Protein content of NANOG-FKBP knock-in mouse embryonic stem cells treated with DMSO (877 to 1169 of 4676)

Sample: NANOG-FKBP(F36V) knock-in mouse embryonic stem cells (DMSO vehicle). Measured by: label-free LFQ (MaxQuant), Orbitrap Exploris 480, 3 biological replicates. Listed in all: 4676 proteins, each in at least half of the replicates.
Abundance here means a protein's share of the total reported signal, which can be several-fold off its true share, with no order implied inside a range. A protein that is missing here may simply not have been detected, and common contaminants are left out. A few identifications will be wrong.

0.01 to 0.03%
* Apoptotic chromatin condensation inducer in the nucleus (Acin1) [Q9JIX8]
* Acyl-coenzyme A thioesterase 9, mitochondrial (Acot9) [Q9R0X4]
* Lysophosphatidic acid phosphatase type 6 (Acp6) [Q8BP40]
* Actin-related protein 2 (Actr2) [P61161]
* Actin-related protein 3 (Actr3) [Q99JY9]
* Aminoacylase-1 (Acy1) [Q99JW2]
* Adenylosuccinate lyase (Adsl) [P54822]
* Adenylosuccinate synthetase isozyme 2 (Adss2) [P46664]
* Aminoacyl tRNA synthase complex-interacting multifunctional protein 2 (Aimp2) [Q8R010]
* Delta-1-pyrroline-5-carboxylate synthase (Aldh18a1) [Q9Z110]
* Alpha-aminoadipic semialdehyde dehydrogenase (Aldh7a1) [Q9DBF1]
* 4-trimethylaminobutyraldehyde dehydrogenase (Aldh9a1) [Q9JLJ2]
* Acidic leucine-rich nuclear phosphoprotein 32 family member E (Anp32e) [P97822]
* AP-1 complex subunit gamma-1 (Ap1g1) [P22892]
* AP-2 complex subunit alpha-1 (Ap2a1) [P17426]
* Coatomer subunit delta (Arcn1) [Q5XJY5]
* ADP-ribosylation factor 4 (Arf4) [P61750]
* Rho GTPase-activating protein 1 (Arhgap1) [Q5FWK3]
* Actin-related protein 2/3 complex subunit 2 (Arpc2) [Q9CVB6]
* Actin-related protein 2/3 complex subunit 5 (Arpc5) [Q9CPW4]
* cAMP-regulated phosphoprotein 19 (Arpp19) [P56212]
* ATPase family AAA domain-containing protein 3A (Atad3a) [Q925I1]
* ATP synthase F(0) complex subunit j, mitochondrial (Atp5mj) [P56379]
* ATP synthase F(0) complex subunit k, mitochondrial (Atp5mk) [Q78IK2]
* V-type proton ATPase subunit E 1 (Atp6v1e1) [P50518]
* V-type proton ATPase subunit G 1 (Atp6v1g1) [Q9CR51]
* Ataxin-10 (Atxn10) [P28658]
* Ataxin-2-like protein (Atxn2l) [Q7TQH0]
* Pre-mRNA-splicing factor SPF27 (Bcas2) [Q9D287]
* Branched-chain-amino-acid aminotransferase, mitochondrial (Bcat2) [O35855]
* Flavin reductase (NADPH) (Blvrb) [Q923D2]
* Ribosome biogenesis protein BOP1 (Bop1) [P97452]
* 3'(2'),5'-bisphosphate nucleotidase 1 (Bpnt1) [Q9Z0S1]
* Ribosome biogenesis protein BRX1 homolog (Brix1) [Q9DCA5]
* Caspase-3 (Casp3) [P70677]
* Chromobox protein homolog 1 (Cbx1) [P83917]
* Cadherin-1 (Cdh1) [P09803]
* Cyclin-dependent kinase 11B (Cdk11b) [P24788]
* Cyclin-dependent kinase 4 (Cdk4) [P30285]
* Centromere protein C (Cenpc) [P49452]
* MICOS complex subunit Mic19 (Chchd3) [Q9CRB9]
* Charged multivesicular body protein 1a (Chmp1a) [Q921W0]
* Charged multivesicular body protein 4b (Chmp4b) [Q9D8B3]
* Anamorsin (Ciapin1) [Q8WTY4]
* Chloride intracellular channel protein 1 (Clic1) [Q9Z1Q5]
* UMP-CMP kinase (Cmpk1) [Q9DBP5]
* CCR4-NOT transcription complex subunit 1 (Cnot1) [Q6ZQ08]
* Protein canopy homolog 4 (Cnpy4) [Q8BQ47]
* Protein cordon-bleu (Cobl) [Q5NBX1]
* Coatomer subunit beta (Copb1) [Q9JIF7]
* Coatomer subunit beta' (Copb2) [O55029]
* Coatomer subunit gamma-1 (Copg1) [Q9QZE5]
* COP9 signalosome complex subunit 2 (Cops2) [P61202]
* COP9 signalosome complex subunit 4 (Cops4) [O88544]
* COP9 signalosome complex subunit 6 (Cops6) [O88545]
* Cleavage and polyadenylation specificity factor subunit 6 (Cpsf6) [Q6NVF9]
* Crooked neck-like protein 1 (Crnkl1) [P63154]
* Cold shock domain-containing protein E1 (Csde1) [Q91W50]
* Casein kinase II subunit alpha' (Csnk2a2) [O54833]
* Cysteine and glycine-rich protein 2 (Csrp2) [P97314]
* Transcriptional repressor CTCF (Ctcf) [Q61164]
* Src substrate cortactin (Cttn) [Q60598]
* Cullin-4B (Cul4b) [A2A432]
* CYFIP-related Rac1 interactor B (Cyrib) [Q921M7]
* ATP-dependent RNA helicase DDX1 (Ddx1) [Q91VR5]
* ATP-dependent RNA helicase DDX18 (Ddx18) [Q8K363]
* Probable ATP-dependent RNA helicase DDX27 (Ddx27) [Q921N6]
* ATP-dependent RNA helicase DDX42 (Ddx42) [Q810A7]
* Probable ATP-dependent RNA helicase DDX6 (Ddx6) [P54823]
* Protein DEK (Dek) [Q7TNV0]
* DnaJ homolog subfamily C member 9 (Dnajc9) [Q91WN1]
* Dynamin-2 (Dnm2) [P39054]
* DNA (cytosine-5)-methyltransferase 1 (Dnmt1) [P13864]
* Aspartyl aminopeptidase (Dnpep) [Q9Z2W0]
* Probable rRNA-processing protein EBP2 (Ebna1bp2) [Q9D903]
* Enoyl-CoA hydratase domain-containing protein 2, mitochondrial (Echdc2) [Q3TLP5]
* Enoyl-CoA hydratase, mitochondrial (Echs1) [Q8BH95]
* Early endosome antigen 1 (Eea1) [Q8BL66]
* Eukaryotic translation elongation factor 1 epsilon-1 (Eef1e1) [Q9D1M4]
* EH domain-containing protein 1 (Ehd1) [Q9WVK4]
* Eukaryotic translation initiation factor 4 gamma 2 (Eif4g2) [Q62448]
* Elongator complex protein 3 (Elp3) [Q9CZX0]
* ER membrane protein complex subunit 8 (Emc8) [O70378]
* BRCA2-interacting transcriptional repressor EMSY (Emsy) [Q8BMB0]
* Protein 4.1 (Epb41) [P48193]
* GTPase Era, mitochondrial (Eral1) [Q9CZU4]
* Endoplasmic reticulum resident protein 44 (Erp44) [Q9D1Q6]
* Electron transfer flavoprotein subunit beta (Etfb) [Q9DCW4]
* Fibronectin (Fn1) [P11276]
* Protein FRG1 (Frg1) [P97376]
* Ferric-chelate reductase 1 (FRRS1) [Q8K385]
* pre-rRNA 2'-O-ribose RNA methyltransferase FTSJ3 (Ftsj3) [Q9DBE9]
* H/ACA ribonucleoprotein complex subunit 1 (Gar1) [Q9CY66]
* Stalled ribosome sensor GCN1 (Gcn1) [E9PVA8]
* PDZ domain-containing protein GIPC1 (Gipc1) [Q9Z0G0]
* Guanine nucleotide-binding protein subunit alpha-13 (Gna13) [P27601]
* Phospholipid hydroperoxide glutathione peroxidase GPX4 (Gpx4) [O70325]
* Glyoxylate reductase/hydroxypyruvate reductase (Grhpr) [Q91Z53]
* Glutathione S-transferase Mu 1 (Gstm1) [P10649]
* Glutathione S-transferase Mu 2 (Gstm2) [P15626]
* Glutathione S-transferase omega-1 (Gsto1) [O09131]
* Histone H1.0 (H1-0) [P10922]
* Very-long-chain (3R)-3-hydroxyacyl-CoA dehydratase 2 (Hacd2) [Q9D3B1]
* Trifunctional enzyme subunit alpha, mitochondrial (Hadha) [Q8BMS1]
* Histidine--tRNA ligase, cytoplasmic (Hars1) [Q61035]
* Histone deacetylase 2 (Hdac2) [P70288]
* Hepatoma-derived growth factor-related protein 2 (Hdgfl2) [Q3UMU9]
* Beta-hexosaminidase subunit beta (Hexb) [P20060]
* Hydroxymethylglutaryl-CoA synthase, cytoplasmic (Hmgcs1) [Q8JZK9]
* Heterogeneous nuclear ribonucleoprotein D-like (Hnrnpdl) [Q9Z130]
* Heterogeneous nuclear ribonucleoprotein H2 (Hnrnph2) [P70333]
* Heterogeneous nuclear ribonucleoprotein U-like protein 1 (Hnrnpul1) [Q8VDM6]
* 3-hydroxyacyl-CoA dehydrogenase type-2 (Hsd17b10) [O08756]
* Peroxisomal multifunctional enzyme type 2 (Hsd17b4) [P51660]
* Heat shock 70 kDa protein 14 (Hspa14) [Q99M31]
* HSPB1-associated protein 1 (Hspbap1) [Q8BK58]
* Interleukin enhancer-binding factor 2 (Ilf2) [Q9CXY6]
* Inositol monophosphatase 2 (Impa2) [Q91UZ5]
* Inositol-3-phosphate synthase 1 (Isyna1) [Q9JHU9]
* Integrin alpha-6 (Itga6) [Q61739]
* Kinesin-1 heavy chain (Kif5b) [Q61768]
* GTPase KRas (Kras) [P32883]
* Laminin subunit beta-2 (Lamb2) [Q61292]
* Ribosomal biogenesis protein LAS1L (Las1l) [A2BE28]
* Galectin-1 (Lgals1) [P16045]
* Protein ERGIC-53 (Lman1) [Q9D0F3]
* Lamin-B2 (Lmnb2) [P21619]
* Lon protease homolog, mitochondrial (Lonp1) [Q8CGK3]
* Alpha-2-macroglobulin receptor-associated protein (Lrpap1) [P55302]
* U6 snRNA-associated Sm-like protein LSm4 (Lsm4) [Q9QXA5]
* U6 snRNA-associated Sm-like protein LSm8 (Lsm8) [Q6ZWM4]
* Leukotriene A-4 hydrolase (Lta4h) [P24527]
* Luc7-like protein 3 (Luc7l3) [Q5SUF2]
* Mesencephalic astrocyte-derived neurotrophic factor (Manf) [Q9CXI5]
* Dual specificity mitogen-activated protein kinase kinase 1 (Map2k1) [P31938]
* Methionine adenosyltransferase 2 subunit beta (Mat2b) [Q99LB6]
* Putative helicase MOV-10 (Mov10) [P23249]
* mRNA turnover protein 4 homolog (Mrto4) [Q9D0I8]
* S-methyl-5'-thioadenosine phosphorylase (Mtap) [Q9CQ65]
* Metal-response element-binding transcription factor 2 (Mtf2) [Q02395]
* Exosome RNA helicase MTR4 (Mtrex) [Q9CZU3]
* Myeloid-derived growth factor (Mydgf) [Q9CPT4]
* Myelin expression factor 2 (Myef2) [Q8C854]
* Myosin light chain 1/3, skeletal muscle isoform (Myl1/Myl3) [P05977]
* RNA cytidine acetyltransferase (Nat10) [Q8K224]
* NADH dehydrogenase [ubiquinone] 1 alpha subcomplex subunit 2 (Ndufa2) [Q9CQ75]
* NADH dehydrogenase [ubiquinone] flavoprotein 1, mitochondrial (Ndufv1) [Q91YT0]
* Ubiquitin-like protein NEDD8 (Nedd8) [P29595]
* RNA-binding protein NOB1 (Nob1) [Q8BW10]
* Nucleolar complex protein 2 homolog (Noc2l) [Q9WV70]
* Polynucleotide 5'-hydroxyl-kinase NOL9 (Nol9) [Q3TZX8]
* H/ACA ribonucleoprotein complex subunit 3 (Nop10) [Q9CQS2]
* Nucleolar protein 14 (Nop14) [Q8R3N1]
* Nucleolar protein 16 (Nop16) [Q9CPT5]
* FMR1-interacting protein NUFIP2 (Nufip2) [Q5F2E7]
* Nuclear mitotic apparatus protein 1 (Numa1) [E9Q7G0]
* Nuclear pore complex protein Nup160 (Nup160) [Q9Z0W3]
* Nuclear pore glycoprotein p62 (Nup62) [Q63850]
* Nuclear pore complex protein Nup98-Nup96 (Nup98) [Q6PFD9]
* Nuclear RNA export factor 1 (Nxf1) [Q99JX7]
* Protein BCAP (Odf2l) [Q9D478]
* 2-oxoglutarate dehydrogenase complex component E1 (Ogdh) [Q60597]
* UDP-N-acetylglucosamine--peptide N-acetylglucosaminyltransferase 110 kDa subunit (Ogt) [Q8CGY8]
* Serine/threonine-protein kinase PAK 2 (Pak2) [Q8CIN4]
* Paladin (Pald1) [P70261]
* Programmed cell death protein 6 (Pdcd6) [P12815]
* Phosphoacetylglucosamine mutase (Pgm3) [Q9CYR6]
* PHD finger protein 11 (Phf11) [A6H5X4]
* PHD finger-like domain-containing protein 5A (Phf5a) [P83870]
* Phosphatidylinositol-binding clathrin assembly protein (Picalm) [Q7M6Y3]
* Peptidyl-prolyl cis-trans isomerase NIMA-interacting 1 (Pin1) [Q9QUR7]
* Presequence protease, mitochondrial (Pitrm1) [Q8K411]
* Phospholipase A-2-activating protein (Plaa) [P27612]
* Pyridoxal phosphate homeostasis protein (Plpbp) [Q9Z2Y8]
* Pinin (Pnn) [O35691]
* Purine nucleoside phosphorylase (Pnp) [P23492]
* Polymerase delta-interacting protein 3 (Poldip3) [Q8BG81]
* DNA-directed RNA polymerases I, II, and III subunit RPABC1 (Polr2e) [Q80UW8]
* DNA-directed RNA polymerases I, II, and III subunit RPABC3 (Polr2h) [Q923G2]
* POU domain, class 5, transcription factor 1 (Pou5f1) [P20263]
* Peptidyl-prolyl cis-trans isomerase H (Ppih) [Q9D868]
* Serine/threonine-protein phosphatase PP1-gamma catalytic subunit (Ppp1cc) [P63087]
* Serine/threonine-protein phosphatase 5 (Ppp5c) [Q60676]
* Protein arginine N-methyltransferase 5 (Prmt5) [Q8CIG8]
* U4/U6 small nuclear ribonucleoprotein Prp3 (Prpf3) [Q922U1]
* U4/U6 small nuclear ribonucleoprotein Prp4 (Prpf4) [Q9DAW6]
* Protein PRRC2C (Prrc2c) [Q3TLH4]
* Prosaposin (Psap) [Q61207]
* Proteasome activator complex subunit 1 (Psme1) [P97371]
* Proteasome activator complex subunit 3 (Psme3) [P61290]
* Poly(U)-binding-splicing factor PUF60 (Puf60) [Q3UEB3]
* Pumilio homolog 3 (Pum3) [Q8BKS9]
* Pyrroline-5-carboxylate reductase 2 (Pycr2) [Q922Q4]
* Uncharacterized protein C11orf98 homolog (Q9D937)
* KH domain-containing RNA-binding protein QKI (Qki) [Q9QYS9]
* Ras-related protein Rab-14 (Rab14) [Q91V41]
* Ras-related protein Rab-8A (Rab8a) [P55258]
* mRNA export factor (Rae1) [Q8C570]
* Ribonucleoprotein PTB-binding 1 (Raver1) [Q9CW46]
* Splicing factor 45 (Rbm17) [Q8JZX4]
* Telomere-associated protein RIF1 (Rif1) [Q6PR54]
* E3 ubiquitin-protein ligase RING2 (Rnf2) [Q9CQJ4]
* RNA-binding protein with serine-rich domain 1 (Rnps1) [Q99M28]
* Replication protein A 70 kDa DNA-binding subunit (Rpa1) [Q8VEE4]
* Replication protein A 32 kDa subunit (Rpa2) [Q62193]
* Large ribosomal subunit protein uL16-like (Rpl10l) [P86048]
* Ribosomal protein S6 kinase alpha-1 (Rps6ka1) [P18653]
* Ribosomal RNA processing protein 1 homolog A (Rrp1) [P56183]
* RRP12-like protein (Rrp12) [Q6P5B0]
* Ribosomal RNA-processing protein 7 homolog A (Rrp7a) [Q9D1C9]
* U3 small nucleolar RNA-interacting protein 2 (Rrp9) [Q91WM3]
* Ribosome biogenesis regulatory protein homolog (Rrs1) [Q9CYH6]
* RNA transcription, translation and transport factor protein (RTRAF) [Q9CQE8]
* Sal-like protein 1 (Sall1) [Q9ER74]
* Retinoid-inducible serine carboxypeptidase (Scpep1) [Q920A5]
* Protein transport protein Sec31A (Sec31a) [Q3UPL0]
* Septin-9 (Septin9) [Q80UG5]
* Splicing factor 3B subunit 5 (Sf3b5) [Q923D4]
* Splicing factor 3B subunit 6 (Sf3b6) [P59708]
* Sphingosine-1-phosphate lyase 1 (Sgpl1) [Q8R0X7]
* Small glutamine-rich tetratricopeptide repeat-containing protein alpha (Sgta) [Q8BJU0]
* Endophilin-A1 (Sh3gl2) [Q62420]
* Sharpin (Sharpin) [Q91WA6]
* Paired amphipathic helix protein Sin3a (Sin3a) [Q60520]
* Superkiller complex protein 8 (Skic8) [Q9ERF3]
* Monocarboxylate transporter 1 (Slc16a1) [P53986]
* Electrogenic aspartate/glutamate antiporter SLC25A13, mitochondrial (Slc25a13) [Q9QXX4]
* Large neutral amino acids transporter small subunit 1 (Slc7a5) [Q9Z127]
* SWI/SNF-related matrix-associated actin-dependent regulator of chromatin subfamily A member 4 (Smarca4) [Q3TKT4]
* Survival of motor neuron-related-splicing factor 30 (Smndc1) [Q8BGT7]
* WD40 repeat-containing protein SMU1 (Smu1) [Q3UKJ7]
* U5 small nuclear ribonucleoprotein 200 kDa helicase (Snrnp200) [Q6P4T2]
* U2 small nuclear ribonucleoprotein B'' (Snrpb2) [Q9CQI7]
* U1 small nuclear ribonucleoprotein C (Snrpc) [Q62241]
* Sorting nexin-5 (Snx5) [Q9D8U8]
* Transcription factor SOX-2 (Sox2/Sox1) [P48432]
* Signal recognition particle subunit SRP68 (Srp68) [Q8BMA6]
* Serine/arginine repetitive matrix protein 2 (Srrm2) [Q8BTI8]
* Single-stranded DNA-binding protein, mitochondrial (Ssbp1) [Q9CYR0]
* FACT complex subunit SSRP1 (Ssrp1) [Q08943]
* Dolichyl-diphosphooligosaccharide--protein glycosyltransferase subunit STT3A (Stt3a) [P46978]
* Succinate--CoA ligase [ADP-forming] subunit beta, mitochondrial (Sucla2) [Q9Z2I9]
* Succinate--CoA ligase [ADP/GDP-forming] subunit alpha, mitochondrial (Suclg1) [Q9WUM5]
* Transcription elongation factor SPT5 (Supt5h) [O55201]
* Tubulin-specific chaperone A (Tbca) [P48428]
* Tubulin-folding cofactor B (Tbcb) [Q9D1E6]
* Transcription elongation regulator 1 (Tcerg1) [Q8CGF7]
* Thimet oligopeptidase (Thop1) [Q8C1A5]
* Mitochondrial import inner membrane translocase subunit TIM44 (Timm44) [O35857]
* Tight junction protein 2 (Tjp2) [Q9Z0U1]
* Transducin-like enhancer protein 3 (Tle3) [Q08122]
* Talin-1 (Tln1) [P26039]
* Transmembrane emp24 domain-containing protein 2 (Tmed2) [Q9R0Q3]
* Transmembrane emp24 domain-containing protein 9 (Tmed9) [Q99KF1]
* Mitochondrial import receptor subunit TOM20 homolog (Tomm20) [Q9DCC8]
* Mitochondrial import receptor subunit TOM70 (Tomm70) [Q9CZW5]
* Tropomyosin alpha-4 chain (Tpm4) [Q6IRU2]
* Tripeptidyl-peptidase 1 (Tpp1) [O89023]
* E3 ubiquitin/ISG15 ligase TRIM25 (Trim25) [Q61510]
* Translin (Tsn) [Q62348]
* Tetratricopeptide repeat protein 39B (Ttc39b) [Q8BYY4]
* Tetratricopeptide repeat protein 4 (Ttc4) [Q8R3H9]
* Twinfilin-1 (Twf1) [Q91YR1]
* Thioredoxin domain-containing protein 12 (Txndc12) [Q9CQU0]
* Thioredoxin domain-containing protein 17 (Txndc17) [Q9CQM5]
* Thioredoxin domain-containing protein 5 (Txndc5) [Q91W90]
* Thioredoxin-like protein 1 (Txnl1) [Q8CDN6]
* Thioredoxin reductase 1, cytoplasmic (Txnrd1) [Q9JMH6]
* Thymidylate synthase (Tyms) [P07607]
* Ubiquitin-associated protein 2 (Ubap2) [Q91VX2]
* Ubiquitin-associated protein 2-like (Ubap2l) [Q80X50]
* NEDD8-conjugating enzyme Ubc12 (Ube2m) [P61082]
* Ubiquitin-conjugating enzyme E2 variant 1 (Ube2v1) [Q9CZY3]
* UBX domain-containing protein 1 (Ubxn1) [Q922Y1]
* Ubiquitin carboxyl-terminal hydrolase isozyme L5 (Uchl5) [Q9WUP7]
* Cytochrome b-c1 complex subunit 7 (Uqcrb) [Q9D855]
* Cytochrome b-c1 complex subunit Rieske, mitochondrial (Uqcrfs1) [Q9CR68]
* General vesicular transport factor p115 (Uso1) [Q9Z1Z0]
* Ubiquitin carboxyl-terminal hydrolase 14 (Usp14) [Q9JMA1]
* Ubiquitin carboxyl-terminal hydrolase 9X (Usp9x) [P70398]
* U3 small nucleolar RNA-associated protein 18 homolog (Utp18) [Q5SSI6]
* Prefoldin subunit 3 (Vbp1) [P61759]
* Vacuolar protein sorting-associated protein 26A (Vps26a) [P40336]
* Vacuolar protein sorting-associated protein 29 (Vps29) [Q9QZ88]
* WW domain-binding protein 2 (Wbp2) [P97765]
* Ribosome biogenesis protein WDR12 (Wdr12) [Q9JJA4]
* WD repeat-containing protein 18 (Wdr18) [Q4VBE8]
* Xaa-Pro aminopeptidase 1 (Xpnpep1) [Q6P1B1]
* Exportin-5 (Xpo5) [Q924C1]
* YTH domain-containing family protein 2 (Ythdf2) [Q91YT7]
* Zinc finger CCCH domain-containing protein 13 (Zc3h13) [E9Q784]
* Zinc finger protein 48 (Znf48) [Q3US17]
* Outer kinetochore KNL1 complex subunit ZWINT (Zwint) [Q9CQU5]